**Kryptolebias marmoratus XP_017284905.1 (2',3'-cyclic-nucleotide 3'-phosphodiesterase)**

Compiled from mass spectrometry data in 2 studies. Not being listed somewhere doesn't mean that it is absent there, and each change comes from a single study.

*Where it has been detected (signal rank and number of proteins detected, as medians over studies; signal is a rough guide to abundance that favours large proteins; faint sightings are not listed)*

* gonad [rank 96 of 370 (1 study)]
* forebrain [rank 330 of 1200 (1 study)]
* brain [rank 510 of 810 (1 study)]